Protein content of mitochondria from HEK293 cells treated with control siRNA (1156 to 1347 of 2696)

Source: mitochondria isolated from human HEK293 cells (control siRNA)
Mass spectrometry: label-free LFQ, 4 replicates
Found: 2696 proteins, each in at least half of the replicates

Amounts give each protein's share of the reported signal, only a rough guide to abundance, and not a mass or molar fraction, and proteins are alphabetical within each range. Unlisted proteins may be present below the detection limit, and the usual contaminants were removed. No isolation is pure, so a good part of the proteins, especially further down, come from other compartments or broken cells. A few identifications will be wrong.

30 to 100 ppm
AARS1 – Alanine--tRNA ligase, cytoplasmic | usual location: cytoplasm and nucleus
ABCC4 – ATP-binding cassette sub-family C member 4 | usual location: basolateral cell membrane and apical cell membrane
ACOX1 – Peroxisomal acyl-coenzyme A oxidase 1 | usual location: peroxisome
ACP6 – Lysophosphatidic acid phosphatase type 6 | usual location: mitochondrion
ADAM10 – Disintegrin and metalloproteinase domain-containing protein 10 | usual location: cell membrane and Golgi
ADPGK – ADP-dependent glucokinase | usual location: secreted
ADSL – Adenylosuccinate lyase
AGPAT5 – 1-acyl-sn-glycerol-3-phosphate acyltransferase epsilon | usual location: endoplasmic reticulum and nucleus
ALAS1 – 5-aminolevulinate synthase, non-specific, mitochondrial | usual location: mitochondrion
ALG5 – Dolichyl-phosphate beta-glucosyltransferase | usual location: endoplasmic reticulum
ALYREF – THO complex subunit 4 | usual location: nucleus and cytoplasm
ANXA5 – Annexin A5
ANXA6 – Annexin A6 | usual location: cytoplasm and melanosome
ARMC1 – Armadillo repeat-containing protein 1 | usual location: cytoplasm and mitochondrion
ARMCX3 – Armadillo repeat-containing X-linked protein 3 | usual location: mitochondrion and cytoplasm
ASNS – Asparagine synthetase [glutamine-hydrolyzing]
ASPH – Aspartyl/asparaginyl beta-hydroxylase | usual location: endoplasmic reticulum and sarcoplasmic reticulum membrane
ATIC – Bifunctional purine biosynthesis protein ATIC | usual location: cytoplasm and cytosol
ATP6V0A1 – V-type proton ATPase 116 kDa subunit a 1 | usual location: cytoplasmic vesicle and clathrin-coated vesicle membrane
ATP6V1C1 – V-type proton ATPase subunit C 1 | usual location: cytoplasmic vesicle and secretory vesicle
ATP6V1E1 – V-type proton ATPase subunit E 1 | usual location: apical cell membrane and cytoplasmic vesicle
C8orf82 – UPF0598 protein C8orf82
CACYBP – Calcyclin-binding protein | usual location: nucleus and cytoplasm
CAPZB – F-actin-capping protein subunit beta | usual location: cytoplasm and cytoskeleton
CBR4 – 3-oxoacyl-[acyl-carrier-protein] reductase | usual location: mitochondrion
CD59 – CD59 glycoprotein | usual location: cell membrane and secreted
CD99 – CD99 antigen | usual location: membrane
CDK5RAP3 – CDK5 regulatory subunit-associated protein 3 | usual location: endoplasmic reticulum and cytoplasm
CERS2 – Ceramide synthase 2 | usual location: endoplasmic reticulum
CHCHD1 – Small ribosomal subunit protein mS37 | usual location: mitochondrion and nucleus
CHCHD6 – MICOS complex subunit MIC25 | usual location: mitochondrion
CLYBL – Citramalyl-CoA lyase, mitochondrial | usual location: mitochondrion
CMC2 – COX assembly mitochondrial protein 2 homolog | usual location: mitochondrion
CNN3 – Calponin-3
COX19 – Cytochrome c oxidase assembly protein COX19 | usual location: cytoplasm and cytosol
COX20 – Cytochrome c oxidase assembly protein COX20, mitochondrial | usual location: mitochondrion
CTTN – Src substrate cortactin | usual location: cytoplasm and cytoskeleton
CUTA – Protein CutA
CYP51A1 – Lanosterol 14-alpha demethylase | usual location: endoplasmic reticulum and microsome membrane
DAG1 – Dystroglycan 1 | usual location: secreted and extracellular space
DARS1 – Aspartate--tRNA ligase, cytoplasmic | usual location: cytoplasm and cytosol
DDX1 – ATP-dependent RNA helicase DDX1 | usual location: nucleus and cytoplasm
DDX21 – Nucleolar RNA helicase 2 | usual location: nucleus and nucleolus
DECR1 – 2,4-dienoyl-CoA reductase [(3E)-enoyl-CoA-producing], mitochondrial | usual location: mitochondrion
DEGS1 – Sphingolipid delta(4)-desaturase DES1 | usual location: mitochondrion and endoplasmic reticulum
DGLUCY – D-glutamate cyclase, mitochondrial | usual location: mitochondrion
DHCR7 – 7-dehydrocholesterol reductase | usual location: endoplasmic reticulum
DHRS4/DHRS4L2 – Dehydrogenase/reductase SDR family member 4 | usual location: peroxisome and nucleus
DMAC1 – Distal membrane-arm assembly complex protein 1 | usual location: mitochondrion
DNM2 – Dynamin-2 | usual location: cytoplasm and cytoskeleton
DNMT1 – DNA (cytosine-5)-methyltransferase 1 | usual location: nucleus
DPM1 – Dolichol-phosphate mannosyltransferase subunit 1 | usual location: endoplasmic reticulum
DPYSL3 – Dihydropyrimidinase-related protein 3 | usual location: cytoplasm and cell projection
EDC4 – Enhancer of mRNA-decapping protein 4 | usual location: cytoplasm and p-body
EEA1 – Early endosome antigen 1 | usual location: cytoplasm and early endosome membrane
EIF1 – Eukaryotic translation initiation factor 1 | usual location: cytoplasm
EIF3B – Eukaryotic translation initiation factor 3 subunit B | usual location: cytoplasm and stress granule
EMC2 – ER membrane protein complex subunit 2 | usual location: endoplasmic reticulum
EMC3 – ER membrane protein complex subunit 3 | usual location: endoplasmic reticulum
EMC7 – Endoplasmic reticulum membrane protein complex subunit 7 | usual location: endoplasmic reticulum
EMC8 – ER membrane protein complex subunit 8 | usual location: endoplasmic reticulum
ENDOG – Endonuclease G, mitochondrial | usual location: mitochondrion
ENPP1 – Ectonucleotide pyrophosphatase/phosphodiesterase family member 1 | usual location: cell membrane and basolateral cell membrane
EPCAM – Epithelial cell adhesion molecule | usual location: lateral cell membrane and cell junction
EPHA2 – Ephrin type-A receptor 2 | usual location: cell membrane and cell projection
EPS15L1 – Epidermal growth factor receptor substrate 15-like 1 | usual location: cell membrane and nucleus
ERBIN – Erbin | usual location: cell junction and hemidesmosome
ERP44 – Endoplasmic reticulum resident protein 44 | usual location: endoplasmic reticulum
ETF1 – Eukaryotic peptide chain release factor subunit 1 | usual location: cytoplasm
FARP1 – FERM, ARHGEF and pleckstrin domain-containing protein 1 | usual location: cell membrane and synapse
FARS2 – Phenylalanine--tRNA ligase, mitochondrial | usual location: mitochondrion
FDX2 – Ferredoxin-2, mitochondrial | usual location: mitochondrion
FKBP11 – Peptidyl-prolyl cis-trans isomerase FKBP11 | usual location: membrane
FUCA2 – Plasma alpha-L-fucosidase | usual location: secreted
FUS – RNA-binding protein FUS | usual location: nucleus
GCAT – 2-amino-3-ketobutyrate coenzyme A ligase, mitochondrial | usual location: mitochondrion and nucleus
GFER – FAD-linked sulfhydryl oxidase ALR | usual location: mitochondrion and cytoplasm
GLOD4 – Glyoxalase domain-containing protein 4 | usual location: mitochondrion
GM2A – Ganglioside GM2 activator | usual location: lysosome
GNA11 – Guanine nucleotide-binding protein subunit alpha-11 | usual location: cell membrane and cytoplasm
GNPAT – Dihydroxyacetone phosphate acyltransferase | usual location: peroxisome
GPAM – Glycerol-3-phosphate acyltransferase 1, mitochondrial | usual location: mitochondrion
GRAMD1A – Protein Aster-A | usual location: endoplasmic reticulum and cell membrane
GTF2I – General transcription factor II-I | usual location: cytoplasm and nucleus
GTPBP6 – Putative GTP-binding protein 6
HACL1 – 2-hydroxyacyl-CoA lyase 1 | usual location: peroxisome
HIGD2A – HIG1 domain family member 2A, mitochondrial | usual location: mitochondrion
HMGCL – Hydroxymethylglutaryl-CoA lyase, mitochondrial | usual location: mitochondrion and peroxisome
HNRNPA0 – Heterogeneous nuclear ribonucleoprotein A0 | usual location: nucleus
HNRNPAB – Heterogeneous nuclear ribonucleoprotein A/B | usual location: nucleus and cytoplasm
HNRNPDL – Heterogeneous nuclear ribonucleoprotein D-like | usual location: nucleus and cytoplasm
HSDL1 – Inactive hydroxysteroid dehydrogenase-like protein 1 | usual location: mitochondrion
HTATIP2 – Protein HTATIP2 | usual location: cytoplasm
ILF2 – Interleukin enhancer-binding factor 2 | usual location: nucleus and nucleolus
JPT2 – Jupiter microtubule associated homolog 2 | usual location: cytoplasm and nucleus
LACTB – Serine beta-lactamase-like protein LACTB, mitochondrial | usual location: mitochondrion
LGMN – Legumain | usual location: lysosome
LMNA – Prelamin-A/C | usual location: nucleus and nucleoplasm
LYPLAL1 – Lysophospholipase-like protein 1 | usual location: cytoplasm and cytosol
LYRM4 – LYR motif-containing protein 4 | usual location: mitochondrion and nucleus
MAP1B – Microtubule-associated protein 1B | usual location: cytoplasm and cytoskeleton
MBLAC2 – Acyl-coenzyme A thioesterase MBLAC2 | usual location: endoplasmic reticulum and cell membrane
MDH1 – Malate dehydrogenase, cytoplasmic | usual location: cytoplasm and cytosol
METTL15 – 12S rRNA N(4)-cytidine methyltransferase METTL15 | usual location: mitochondrion
MFN1 – Mitofusin-1 | usual location: mitochondrion and cytoplasm
MICOS10 – MICOS complex subunit MIC10 | usual location: mitochondrion
MRPL52 – Large ribosomal subunit protein mL52 | usual location: mitochondrion
MT-ND2 – NADH-ubiquinone oxidoreductase chain 2 | usual location: mitochondrion
MTARC2 – Mitochondrial amidoxime reducing component 2 | usual location: mitochondrion and peroxisome
MTG1 – Mitochondrial ribosome-associated GTPase 1 | usual location: mitochondrion
MUL1 – Mitochondrial ubiquitin ligase activator of NFKB 1 | usual location: mitochondrion and peroxisome
MYO6 – Unconventional myosin-VI | usual location: Golgi and nucleus
NCBP2AS2 – Protein NCBP2AS2
NECTIN2 – Nectin-2 | usual location: cell membrane
NUCB1 – Nucleobindin-1 | usual location: Golgi and cytoplasm
NUDT9 – ADP-ribose pyrophosphatase, mitochondrial | usual location: mitochondrion
NUP214 – Nuclear pore complex protein Nup214 | usual location: nucleus and nuclear pore complex
NUP98 – Nuclear pore complex protein Nup98-Nup96 | usual location: nucleus and nuclear pore complex
P3H1 – Prolyl 3-hydroxylase 1 | usual location: endoplasmic reticulum and secreted
PCM1 – Pericentriolar material 1 protein | usual location: cytoplasm and cytoskeleton
PCYOX1 – Prenylcysteine oxidase 1 | usual location: lysosome
PDSS1 – All trans-polyprenyl-diphosphate synthase PDSS1 | usual location: mitochondrion
PEX14 – Peroxisomal membrane protein PEX14 | usual location: peroxisome
PI4K2A – Phosphatidylinositol 4-kinase type 2-alpha | usual location: Golgi and membrane raft
PIN4 – Peptidyl-prolyl cis-trans isomerase NIMA-interacting 4 | usual location: nucleus and nucleolus
PLOD3 – Multifunctional procollagen lysine hydroxylase and glycosyltransferase LH3 | usual location: rough endoplasmic reticulum and endoplasmic reticulum
PNKD – Probable thioesterase PNKD | usual location: cell membrane and mitochondrion
PNPO – Pyridoxine-5'-phosphate oxidase
PON2 – Serum paraoxonase/arylesterase 2 | usual location: membrane
PREB – Guanine nucleotide-exchange factor SEC12 | usual location: endoplasmic reticulum and nucleus
PRKAR2A – cAMP-dependent protein kinase type II-alpha regulatory subunit | usual location: cytoplasm and cell membrane
PRPS1 – Ribose-phosphate pyrophosphokinase 1
PTGFRN – Prostaglandin F2 receptor negative regulator | usual location: endoplasmic reticulum and Golgi
PTPMT1 – Phosphatidylglycerophosphatase and protein-tyrosine phosphatase 1 | usual location: mitochondrion
PTPN13 – Tyrosine-protein phosphatase non-receptor type 13 | usual location: cytoplasm and cytoskeleton
QARS1 – Glutamine--tRNA ligase | usual location: cytoplasm and cytosol
QSOX2 – Sulfhydryl oxidase 2 | usual location: membrane and secreted
RAB18 – Ras-related protein Rab-18 | usual location: endoplasmic reticulum and Golgi
RAB6A – Ras-related protein Rab-6A | usual location: Golgi and cytoplasmic vesicle
RAE1 – mRNA export factor RAE1 | usual location: cytoplasm and nucleus
RAI14 – Ankycorbin | usual location: cytoplasm and cytoskeleton
RARS1 – Arginine--tRNA ligase, cytoplasmic | usual location: cytoplasm and cytosol
RBBP4 – Histone-binding protein RBBP4 | usual location: nucleus and chromosome
RCC1 – Regulator of chromosome condensation | usual location: nucleus and chromosome
RCC2 – Protein RCC2 | usual location: nucleus and nucleolus
RDH11 – Retinol dehydrogenase 11 | usual location: endoplasmic reticulum
RDH14 – Retinol dehydrogenase 14
RHOG – Rho-related GTP-binding protein RhoG | usual location: cell membrane
RPL28 – Large ribosomal subunit protein eL28 | usual location: cytoplasm
RPS17 – Small ribosomal subunit protein eS17 | usual location: cytoplasm and nucleus
RPS28 – Small ribosomal subunit protein eS28 | usual location: cytoplasm and cytosol
SCAMP2 – Secretory carrier-associated membrane protein 2 | usual location: Golgi and recycling endosome membrane
SDR39U1 – Epimerase family protein SDR39U1
SEC23B – Protein transport protein Sec23B | usual location: cytoplasmic vesicle and copii-coated vesicle membrane
SEPTIN11 – Septin-11 | usual location: cytoplasm and cytoskeleton
SGSH – N-sulphoglucosamine sulphohydrolase | usual location: lysosome
SIGMAR1 – Sigma non-opioid intracellular receptor 1 | usual location: nucleus and cytoplasmic vesicle
SIRT5 – NAD-dependent protein deacylase sirtuin-5, mitochondrial | usual location: mitochondrion and cytoplasm
SLC25A15 – Mitochondrial ornithine transporter 1 | usual location: mitochondrion
SLC29A1 – Equilibrative nucleoside transporter 1 | usual location: basolateral cell membrane and apical cell membrane
SLC30A9 – Proton-coupled zinc antiporter SLC30A9, mitochondrial | usual location: mitochondrion and nucleus
SLC39A14 – Metal cation symporter ZIP14 | usual location: cell membrane and apical cell membrane
SLC4A7 – Sodium bicarbonate cotransporter 3 | usual location: basolateral cell membrane and apical cell membrane
SLC7A5 – Large neutral amino acids transporter small subunit 1 | usual location: apical cell membrane and cell membrane
SMIM20 – Small integral membrane protein 20 | usual location: mitochondrion and secreted
SMIM8 – Small integral membrane protein 8 | usual location: membrane
SNTB2 – Beta-2-syntrophin | usual location: membrane and cytoplasmic vesicle
SNX2 – Sorting nexin-2 | usual location: early endosome membrane and cell projection
SPRYD4 – SPRY domain-containing protein 4
SRP9 – Signal recognition particle 9 kDa protein | usual location: cytoplasm
STRAP – Serine-threonine kinase receptor-associated protein | usual location: cytoplasm and nucleus
STX4 – Syntaxin-4 | usual location: cell membrane and cell projection
SUOX – Sulfite oxidase, mitochondrial | usual location: mitochondrion
SURF1 – Surfeit locus protein 1 | usual location: mitochondrion
TARS1 – Threonine--tRNA ligase 1, cytoplasmic | usual location: cytoplasm
TBC1D10B – TBC1 domain family member 10B | usual location: cytoplasm and cell membrane
THEM4 – Acyl-coenzyme A thioesterase THEM4 | usual location: cell membrane and cell projection
TM9SF4 – Transmembrane 9 superfamily member 4 | usual location: membrane and Golgi
TMEM30A – Cell cycle control protein 50A | usual location: membrane and cell membrane
TMT1A – Thiol S-methyltransferase TMT1A | usual location: lipid droplet and endoplasmic reticulum
TMTC3 – Protein O-mannosyl-transferase TMTC3 | usual location: membrane and endoplasmic reticulum
TOP1 – DNA topoisomerase 1 | usual location: nucleus and nucleolus
TPP1 – Tripeptidyl-peptidase 1 | usual location: lysosome and melanosome
TPT1 – Translationally-controlled tumor protein | usual location: cytoplasm
TUBB8 – Tubulin beta-8 chain | usual location: cytoplasm and cytoskeleton
UBE2G2 – Ubiquitin-conjugating enzyme E2 G2 | usual location: endoplasmic reticulum and lipid droplet
UQCC4 – Ubiquinol-cytochrome c reductase complex assembly factor 4 | usual location: mitochondrion
VARS1 – Valine--tRNA ligase
VMA21 – Vacuolar ATPase assembly integral membrane protein VMA21 | usual location: endoplasmic reticulum and cytoplasmic vesicle
VPS13A – Intermembrane lipid transfer protein VPS13A | usual location: mitochondrion and endoplasmic reticulum
YBX3 – Y-box-binding protein 3 | usual location: cytoplasm and nucleus
YWHAG – 14-3-3 protein gamma | usual location: cytoplasm and cytosol